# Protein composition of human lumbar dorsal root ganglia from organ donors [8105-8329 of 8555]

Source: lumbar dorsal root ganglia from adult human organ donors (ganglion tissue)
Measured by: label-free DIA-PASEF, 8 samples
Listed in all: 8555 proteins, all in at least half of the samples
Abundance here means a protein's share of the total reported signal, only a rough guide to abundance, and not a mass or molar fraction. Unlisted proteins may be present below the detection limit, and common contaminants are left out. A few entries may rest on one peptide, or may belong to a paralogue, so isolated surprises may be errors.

| gene name | accession | protein | abundance (ppm) | detected in |
| --- | --- | --- | --- | --- |
| LIPT1 | Q9Y234 | Lipoyl amidotransferase LIPT1, mitochondrial | 3.2 | 8/8 |
| GABPB1 | Q06547 | GA-binding protein subunit beta-1 | 3.2 | 8/8 |
| MYBPC1 | Q00872 | Myosin-binding protein C, slow-type | 3.2 | 4/8 |
| TNFAIP3 | P21580 | Tumor necrosis factor alpha-induced protein 3 | 3.2 | 8/8 |
| FAM118A | Q9NWS6 | Protein FAM118A | 3.2 | 7/8 |
| GSE1 | Q14687 | Genetic suppressor element 1 | 3.2 | 8/8 |
| CRY2 | Q49AN0 | Cryptochrome-2 | 3.2 | 8/8 |
| PRMT7 | Q9NVM4 | Protein arginine N-methyltransferase 7 | 3.1 | 8/8 |
| SGSM1 | Q2NKQ1 | Small G protein signaling modulator 1 | 3.1 | 8/8 |
| LRIG1 | Q96JA1 | Leucine-rich repeats and immunoglobulin-like domains protein 1 | 3.1 | 8/8 |
| CASP9 | P55211 | Caspase-9 | 3.1 | 8/8 |
| TXNL4B | Q9NX01 | Thioredoxin-like protein 4B | 3.1 | 5/8 |
| COX18 | Q8N8Q8 | Cytochrome c oxidase assembly protein COX18, mitochondrial | 3.1 | 5/8 |
| ANO5 | Q75V66 | Anoctamin-5 | 3.1 | 7/8 |
| APTX | Q7Z2E3 | Aprataxin | 3.1 | 8/8 |
| AIG1 | Q9NVV5 | Androgen-induced gene 1 protein | 3.1 | 7/8 |
| KIAA1210 | Q9ULL0 | Acrosomal protein KIAA1210 | 3.1 | 8/8 |
| PIBF1 | Q8WXW3 | Progesterone-induced-blocking factor 1 | 3.1 | 8/8 |
| PBX1 | P40424 | Pre-B-cell leukemia transcription factor 1 | 3.1 | 8/8 |
| PRXL2C | Q7RTV5 | Peroxiredoxin-like 2C | 3.1 | 6/8 |
| KCNA2 | P16389 | Potassium voltage-gated channel subfamily A member 2 | 3.1 | 8/8 |
| PCF11 | O94913 | Pre-mRNA cleavage complex 2 protein Pcf11 | 3.1 | 8/8 |
| KIN | O60870 | DNA/RNA-binding protein KIN17 | 3.1 | 8/8 |
| RASGRP2 | Q7LDG7 | RAS guanyl-releasing protein 2 | 3.1 | 7/8 |
| NBEAL2 | Q6ZNJ1 | Neurobeachin-like protein 2 | 3 | 8/8 |
| MED11 | Q9P086 | Mediator of RNA polymerase II transcription subunit 11 | 3 | 6/8 |
| ARL14EP | Q8N8R7 | ARL14 effector protein | 3 | 8/8 |
| MYO10 | Q9HD67 | Unconventional myosin-X | 3 | 8/8 |
| VRK3 | Q8IV63 | Serine/threonine-protein kinase VRK3 | 3 | 8/8 |
| AZU1 | P20160 | Azurocidin | 3 | 4/8 |
| SLC35C2 | Q9NQQ7 | Solute carrier family 35 member C2 | 3 | 8/8 |
| IRAG1 | Q9Y6F6 | Inositol 1,4,5-triphosphate receptor associated 1 | 3 | 8/8 |
| HPS4 | Q9NQG7 | BLOC-3 complex member HPS4 | 3 | 8/8 |
| TCF12 | Q99081 | Transcription factor 12 | 3 | 8/8 |
| LARP6 | Q9BRS8 | La-related protein 6 | 3 | 8/8 |
| PDE10A | Q9Y233 | cAMP and cAMP-inhibited cGMP 3',5'-cyclic phosphodiesterase 10A | 3 | 8/8 |
| DAPK2 | Q9UIK4 | Death-associated protein kinase 2 | 3 | 7/8 |
| MYOZ1 | Q9NP98 | Myozenin-1 | 3 | 5/8 |
| PCGF5 | Q86SE9 | Polycomb group RING finger protein 5 | 3 | 8/8 |
| NAA40 | Q86UY6 | N-alpha-acetyltransferase 40 | 3 | 8/8 |
| TPGS2 | Q68CL5 | Tubulin polyglutamylase complex subunit 2 | 3 | 8/8 |
| WDR73 | Q6P4I2 | Integrator complex assembly factor WDR73 | 3 | 7/8 |
| MCC | P23508 | Colorectal mutant cancer protein | 3 | 8/8 |
| NCOA2 | Q15596 | Nuclear receptor coactivator 2 | 2.9 | 8/8 |
| ARAP3 | Q8WWN8 | Arf-GAP with Rho-GAP domain, ANK repeat and PH domain-containing protein 3 | 2.9 | 6/8 |
| MKNK1 | Q9BUB5 | MAP kinase-interacting serine/threonine-protein kinase 1 | 2.9 | 8/8 |
| TAF2 | Q6P1X5 | Transcription initiation factor TFIID subunit 2 | 2.9 | 8/8 |
| SEC14L1 | Q92503 | SEC14-like protein 1 | 2.9 | 8/8 |
| PTPRO | Q16827 | Receptor-type tyrosine-protein phosphatase O | 2.9 | 8/8 |
| SNPH | O15079 | Syntaphilin | 2.9 | 8/8 |
| SRSF8 | Q9BRL6 | Serine/arginine-rich splicing factor 8 | 2.9 | 8/8 |
| PNPLA2 | Q96AD5 | Patatin-like phospholipase domain-containing protein 2 | 2.9 | 7/8 |
| BAZ2A | Q9UIF9 | Bromodomain adjacent to zinc finger domain protein 2A | 2.9 | 8/8 |
| SLC25A15 | Q9Y619 | Mitochondrial ornithine transporter 1 | 2.9 | 8/8 |
| ASXL2 | Q76L83 | Putative Polycomb group protein ASXL2 | 2.9 | 8/8 |
| KLHL36 | Q8N4N3 | Kelch-like protein 36 | 2.9 | 8/8 |
| GORAB | Q5T7V8 | RAB6-interacting golgin | 2.9 | 7/8 |
| KLC3 | Q6P597 | Kinesin light chain 3 | 2.9 | 4/8 |
| CHGB | P05060 | Secretogranin-1 | 2.9 | 7/8 |
| HEATR6 | Q6AI08 | HEAT repeat-containing protein 6 | 2.9 | 6/8 |
| ATXN1 | P54253 | Ataxin-1 | 2.9 | 6/8 |
| NKTR | P30414 | NK-tumor recognition protein | 2.9 | 8/8 |
| RIMS2 | Q9UQ26 | Regulating synaptic membrane exocytosis protein 2 | 2.9 | 8/8 |
| PALM2 | PALM2 |  | 2.9 | 8/8 |
| CHGA | P10645 | Chromogranin-A | 2.9 | 8/8 |
| PLEKHG2 | Q9H7P9 | Pleckstrin homology domain-containing family G member 2 | 2.9 | 6/8 |
| DPH6 | Q7L8W6 | Diphthine--ammonia ligase | 2.9 | 8/8 |
| NAA80 | Q93015 | N-alpha-acetyltransferase 80 | 2.9 | 6/8 |
| TNKS | O95271 | Poly [ADP-ribose] polymerase tankyrase-1 | 2.9 | 8/8 |
| BTBD10 | Q9BSF8 | BTB/POZ domain-containing protein 10 | 2.8 | 8/8 |
| PGBD5 | Q8N414 | PiggyBac transposable element-derived protein 5 | 2.8 | 5/8 |
| APC | P25054 | Adenomatous polyposis coli protein | 2.8 | 8/8 |
| TNNT3 | P45378 | Troponin T, fast skeletal muscle | 2.8 | 6/8 |
| MGAT5 | Q09328 | Alpha-1,6-mannosylglycoprotein 6-beta-N-acetylglucosaminyltransferase A | 2.8 | 8/8 |
| GTPBP3 | Q969Y2 | 5-taurinomethyluridine-[tRNA] synthase subunit GTPB3, mitochondrial | 2.8 | 8/8 |
| EPC1 | Q9H2F5 | Enhancer of polycomb homolog 1 | 2.8 | 7/8 |
| ATP8B2 | P98198 | Phospholipid-transporting ATPase ID | 2.8 | 8/8 |
| SREBF2 | Q12772 | Sterol regulatory element-binding protein 2 | 2.8 | 8/8 |
| ABCC10 | Q5T3U5 | ATP-binding cassette sub-family C member 10 | 2.8 | 8/8 |
| FBXL17 | Q9UF56 | F-box/LRR-repeat protein 17 | 2.8 | 8/8 |
| PEX10 | O60683 | Peroxisome biogenesis factor 10 | 2.8 | 8/8 |
| ATF2 | P15336 | Cyclic AMP-dependent transcription factor ATF-2 | 2.8 | 8/8 |
| RIC1 | Q4ADV7 | Guanine nucleotide exchange factor subunit RIC1 | 2.8 | 8/8 |
| APOBEC3D | Q96AK3 | DNA dC->dU-editing enzyme APOBEC-3D | 2.8 | 8/8 |
| ATG12 | O94817 | Ubiquitin-like protein ATG12 | 2.8 | 8/8 |
| FCGR3B | O75015 | Low affinity immunoglobulin gamma Fc region receptor III-B | 2.8 | 6/8 |
| ZNF142 | P52746 | Zinc finger protein 142 | 2.8 | 8/8 |
| WDR6 | Q9NNW5 | tRNA (34-2'-O)-methyltransferase regulator WDR6 | 2.8 | 8/8 |
| ST6GAL1 | P15907 | Beta-galactoside alpha-2,6-sialyltransferase 1 | 2.8 | 8/8 |
| HMGXB4 | Q9UGU5 | HMG domain-containing protein 4 | 2.8 | 8/8 |
| AP4S1 | Q9Y587 | AP-4 complex subunit sigma-1 | 2.8 | 8/8 |
| CEACAM1 | P13688 | Cell adhesion molecule CEACAM1 | 2.8 | 8/8 |
| MID2 | Q9UJV3 | Probable E3 ubiquitin-protein ligase MID2 | 2.7 | 8/8 |
| LILRA6 | Q6PI73 | Leukocyte immunoglobulin-like receptor subfamily A member 6 | 2.7 | 5/8 |
| ZNF740 | Q8NDX6 | Zinc finger protein 740 | 2.7 | 8/8 |
| CSGALNACT2 | Q8N6G5 | Chondroitin sulfate N-acetylgalactosaminyltransferase 2 | 2.7 | 8/8 |
| CHKA | P35790 | Choline kinase alpha | 2.7 | 5/8 |
| TLR8 | Q9NR97 | Toll-like receptor 8 | 2.7 | 8/8 |
| NOL8 | Q76FK4 | Nucleolar protein 8 | 2.7 | 7/8 |
| RUSC1 | Q9BVN2 | AP-4 complex accessory subunit RUSC1 | 2.7 | 5/8 |
| HUS1 | O60921 | Checkpoint protein HUS1 | 2.7 | 8/8 |
| GNPTAB | Q3T906 | N-acetylglucosamine-1-phosphotransferase subunits alpha/beta | 2.7 | 8/8 |
| RIT2 | Q99578 | GTP-binding protein Rit2 | 2.7 | 8/8 |
| GPAM | Q9HCL2 | Glycerol-3-phosphate acyltransferase 1, mitochondrial | 2.7 | 8/8 |
| PCDHB14 | Q9Y5E9 | Protocadherin beta-14 | 2.7 | 8/8 |
| LIG1 | P18858 | DNA ligase 1 | 2.7 | 8/8 |
| METRNL | Q641Q3 | Meteorin-like protein | 2.7 | 7/8 |
| TSPYL1 | Q9H0U9 | Testis-specific Y-encoded-like protein 1 | 2.7 | 8/8 |
| TNNT1 | P13805 | Troponin T, slow skeletal muscle | 2.7 | 5/8 |
| RBM45 | Q8IUH3 | RNA-binding protein 45 | 2.7 | 8/8 |
| CNST | Q6PJW8 | Consortin | 2.7 | 8/8 |
| TMEM179 | Q6ZVK1 | Transmembrane protein 179 | 2.7 | 8/8 |
| ZBED1 | O96006 | E3 SUMO-protein ligase ZBED1 | 2.7 | 8/8 |
| PNMA8B | Q9ULN7 | Paraneoplastic antigen-like protein 8B | 2.7 | 8/8 |
| ZFP91 | Q96JP5 | E3 ubiquitin-protein ligase ZFP91 | 2.7 | 8/8 |
| C9orf78 | Q9NZ63 | Splicing factor C9orf78 | 2.7 | 8/8 |
| PTPN14 | Q15678 | Tyrosine-protein phosphatase non-receptor type 14 | 2.7 | 8/8 |
| SMCR8 | Q8TEV9 | Guanine nucleotide exchange protein SMCR8 | 2.7 | 8/8 |
| ENSA | O43768 | Alpha-endosulfine | 2.7 | 7/8 |
| CYB5R4 | Q7L1T6 | Cytochrome b5 reductase 4 | 2.7 | 8/8 |
| ZNF768 | Q9H5H4 | Zinc finger protein 768 | 2.7 | 8/8 |
| ZMYM3 | Q14202 | Zinc finger MYM-type protein 3 | 2.7 | 8/8 |
| PDE1B | Q01064 | Dual specificity calcium/calmodulin-dependent 3',5'-cyclic nucleotide phosphodiesterase 1B | 2.7 | 6/8 |
| RECQL5 | O94762 | ATP-dependent DNA helicase Q5 | 2.7 | 8/8 |
| CENPB | P07199 | Major centromere autoantigen B | 2.7 | 8/8 |
| FAM107A | O95990 | Actin-associated protein FAM107A | 2.7 | 8/8 |
| SIRT6 | Q8N6T7 | NAD-dependent protein deacylase sirtuin-6 | 2.7 | 8/8 |
| TMEM53 | Q6P2H8 | Transmembrane protein 53 | 2.6 | 8/8 |
| OSCAR | Q8IYS5 | Osteoclast-associated immunoglobulin-like receptor | 2.6 | 6/8 |
| ZBTB2 | Q8N680 | Zinc finger and BTB domain-containing protein 2 | 2.6 | 8/8 |
| PRKN | O60260 | E3 ubiquitin-protein ligase parkin | 2.6 | 8/8 |
| TMEM67 | Q5HYA8 | Meckelin | 2.6 | 7/8 |
| MKNK2 | Q9HBH9 | MAP kinase-interacting serine/threonine-protein kinase 2 | 2.6 | 8/8 |
| MRNIP | Q6NTE8 | MRN complex-interacting protein | 2.6 | 7/8 |
| PDZRN3 | Q9UPQ7 | E3 ubiquitin-protein ligase PDZRN3 | 2.6 | 5/8 |
| MARS2 | Q96GW9 | Methionine--tRNA ligase, mitochondrial | 2.6 | 8/8 |
| HS6ST1 | O60243 | Heparan-sulfate 6-O-sulfotransferase 1 | 2.6 | 5/8 |
| CFHR4 | Q92496 | Complement factor H-related protein 4 | 2.6 | 4/8 |
| MED30 | Q96HR3 | Mediator of RNA polymerase II transcription subunit 30 | 2.6 | 8/8 |
| ANGEL2 | Q5VTE6 | Protein angel homolog 2 | 2.6 | 5/8 |
| SAV1 | Q9H4B6 | Protein salvador homolog 1 | 2.6 | 8/8 |
| SPP2 | Q13103 | Secreted phosphoprotein 24 | 2.6 | 8/8 |
| HRC | P23327 | Sarcoplasmic reticulum histidine-rich calcium-binding protein | 2.6 | 5/8 |
| KAT14 | Q9H8E8 | Cysteine-rich protein 2-binding protein | 2.6 | 8/8 |
| RAD21L1 | Q9H4I0 | Double-strand-break repair protein rad21-like protein 1 | 2.6 | 8/8 |
| NXT2 | Q9NPJ8 | NTF2-related export protein 2 | 2.6 | 7/8 |
| SPTLC3 | Q9NUV7 | Serine palmitoyltransferase 3 | 2.6 | 7/8 |
| NPRL2 | Q8WTW4 | GATOR1 complex protein NPRL2 | 2.6 | 8/8 |
| TTF2 | Q9UNY4 | Transcription termination factor 2 | 2.6 | 7/8 |
| MED15 | Q96RN5 | Mediator of RNA polymerase II transcription subunit 15 | 2.6 | 6/8 |
| SDE2 | Q6IQ49 | Splicing regulator SDE2 | 2.5 | 8/8 |
| STK17B | O94768 | Serine/threonine-protein kinase 17B | 2.5 | 8/8 |
| VNN2 | O95498 | Pantetheine hydrolase VNN2 | 2.5 | 6/8 |
| TRIM68 | Q6AZZ1 | E3 ubiquitin-protein ligase TRIM68 | 2.5 | 8/8 |
| CLIP4 | Q8N3C7 | CAP-Gly domain-containing linker protein 4 | 2.5 | 8/8 |
| ANKRD13B | Q86YJ7 | Ankyrin repeat domain-containing protein 13B | 2.5 | 8/8 |
| MIB2 | Q96AX9 | E3 ubiquitin-protein ligase MIB2 | 2.5 | 8/8 |
| TTC39A | Q5SRH9 | Tetratricopeptide repeat protein 39A | 2.5 | 8/8 |
| C3orf33 | Q6P1S2 | Protein C3orf33 | 2.5 | 8/8 |
| RGS7BP | Q6MZT1 | Regulator of G-protein signaling 7-binding protein | 2.5 | 8/8 |
| DIPK2A | Q8NDZ4 | Divergent protein kinase domain 2A | 2.5 | 8/8 |
| NOM1 | Q5C9Z4 | Nucleolar MIF4G domain-containing protein 1 | 2.5 | 7/8 |
| OTC | P00480 | Ornithine transcarbamylase, mitochondrial | 2.5 | 4/8 |
| TMEM267 | Q0VDI3 | Transmembrane protein 267 | 2.5 | 8/8 |
| PPP1R14B | Q96C90 | Protein phosphatase 1 regulatory subunit 14B | 2.5 | 8/8 |
| JUNB | P17275 | Transcription factor JunB | 2.5 | 5/8 |
| CCDC8 | Q9H0W5 | Coiled-coil domain-containing protein 8 | 2.5 | 8/8 |
| KTI12 | Q96EK9 | Protein KTI12 homolog | 2.5 | 8/8 |
| MCL1 | Q07820 | Induced myeloid leukemia cell differentiation protein Mcl-1 | 2.5 | 8/8 |
| CNGB1 | Q14028 | Cyclic nucleotide-gated channel beta-1 | 2.5 | 6/8 |
| SHARPIN | Q9H0F6 | Sharpin | 2.4 | 8/8 |
| ZCRB1 | Q8TBF4 | Zinc finger CCHC-type and RNA-binding motif-containing protein 1 | 2.4 | 8/8 |
| TMEM132E | Q6IEE7 | Transmembrane protein 132E | 2.4 | 8/8 |
| LIN9 | Q5TKA1 | Protein lin-9 homolog | 2.4 | 7/8 |
| LPIN3 | Q9BQK8 | Phosphatidate phosphatase LPIN3 | 2.4 | 6/8 |
| SHANK3 | Q9BYB0 | SH3 and multiple ankyrin repeat domains protein 3 | 2.4 | 8/8 |
| MMRN1 | Q13201 | Multimerin-1 | 2.4 | 8/8 |
| DNAL4 | O96015 | Dynein axonemal light chain 4 | 2.4 | 8/8 |
| SMYD2 | Q9NRG4 | N-lysine methyltransferase SMYD2 | 2.4 | 8/8 |
| ZBTB11 | O95625 | Zinc finger and BTB domain-containing protein 11 | 2.4 | 8/8 |
| PPP1R37 | O75864 | Protein phosphatase 1 regulatory subunit 37 | 2.4 | 8/8 |
| RBM4B | Q9BQ04 | RNA-binding protein 4B | 2.4 | 8/8 |
| LILRB2 | Q8N423 | Leukocyte immunoglobulin-like receptor subfamily B member 2 | 2.4 | 8/8 |
| REPIN1 | Q9BWE0 | DNA-binding protein REPIN1 | 2.4 | 8/8 |
| THAP12 | O43422 | 52 kDa repressor of the inhibitor of the protein kinase | 2.4 | 7/8 |
| CCDC97 | Q96F63 | Coiled-coil domain-containing protein 97 | 2.4 | 8/8 |
| FBXL3 | Q9UKT7 | F-box/LRR-repeat protein 3 | 2.4 | 8/8 |
| ZCCHC3 | Q9NUD5 | Zinc finger CCHC domain-containing protein 3 | 2.4 | 8/8 |
| PDZD4 | Q76G19 | PDZ domain-containing protein 4 | 2.4 | 6/8 |
| SLC6A1 | P30531 | Sodium- and chloride-dependent GABA transporter 1 | 2.4 | 8/8 |
| RREB1 | Q92766 | Ras-responsive element-binding protein 1 | 2.3 | 8/8 |
| TENT5A | Q96IP4 | Terminal nucleotidyltransferase 5A | 2.3 | 8/8 |
| CES2 | O00748 | Cocaine esterase | 2.3 | 8/8 |
| CAMK4 | Q16566 | Calcium/calmodulin-dependent protein kinase type IV | 2.3 | 8/8 |
| CDK18 | Q07002 | Cyclin-dependent kinase 18 | 2.3 | 6/8 |
| IFT172 | Q9UG01 | Intraflagellar transport protein 172 homolog | 2.3 | 7/8 |
| MAPKBP1 | O60336 | Mitogen-activated protein kinase-binding protein 1 | 2.3 | 6/8 |
| INO80 | Q9ULG1 | Chromatin-remodeling ATPase INO80 | 2.3 | 8/8 |
| CELF6 | Q96J87 | CUGBP Elav-like family member 6 | 2.3 | 8/8 |
| COCH | O43405 | Cochlin | 2.3 | 7/8 |
| CUSTOS | Q96C57 | Protein CUSTOS | 2.3 | 8/8 |
| SLC35A1 | P78382 | CMP-sialic acid transporter | 2.3 | 8/8 |
| OFD1 | O75665 | Centriole and centriolar satellite protein OFD1 | 2.3 | 8/8 |
| FUT11 | Q495W5 | GDP-fucose protein O-fucosyltransferase 4 | 2.3 | 8/8 |
| IGHV1-69D | A0A0B4J2H0 | Immunoglobulin heavy variable 1-69D | 2.3 | 7/8 |
| LIN54 | Q6MZP7 | Protein lin-54 homolog | 2.3 | 8/8 |
| HACD4 | Q5VWC8 | Very-long-chain (3R)-3-hydroxyacyl-CoA dehydratase 4 | 2.3 | 8/8 |
| RGPD1 | P0DJD0 | RANBP2-like and GRIP domain-containing protein 1 | 2.3 | 8/8 |
| IGKV1-16 | P04430 | Immunoglobulin kappa variable 1-16 | 2.3 | 5/8 |
| MMP3 | P08254 | Stromelysin-1 | 2.3 | 4/8 |
| DHX40 | Q8IX18 | Probable ATP-dependent RNA helicase DHX40 | 2.3 | 8/8 |
| VGF | O15240 | Neurosecretory protein VGF | 2.3 | 6/8 |
| SP1 | P08047 | Transcription factor Sp1 | 2.2 | 8/8 |
| CX3CR1 | P49238 | CX3C chemokine receptor 1 | 2.2 | 8/8 |
| TRAF3IP1 | Q8TDR0 | TRAF3-interacting protein 1 | 2.2 | 8/8 |
| ZNF318 | Q5VUA4 | Zinc finger protein 318 | 2.2 | 8/8 |
| SEL1L3 | Q68CR1 | Protein sel-1 homolog 3 | 2.2 | 8/8 |
| ZNF655 | Q8N720 | Zinc finger protein 655 | 2.2 | 8/8 |
| EIF4E3 | Q8N5X7 | Eukaryotic translation initiation factor 4E type 3 | 2.2 | 5/8 |
| MRFAP1 | Q9Y605 | MORF4 family-associated protein 1 | 2.2 | 5/8 |
| ZNF385A | Q96PM9 | Zinc finger protein 385A | 2.2 | 8/8 |
| CCDC71L | Q8N9Z2 | Coiled-coil domain-containing protein 71L | 2.2 | 6/8 |
| TNR | Q92752 | Tenascin-R | 2.2 | 4/8 |
| TRPM2 | O94759 | Transient receptor potential cation channel subfamily M member 2 | 2.2 | 7/8 |
| CCDC149 | Q6ZUS6 | Coiled-coil domain-containing protein 149 | 2.2 | 7/8 |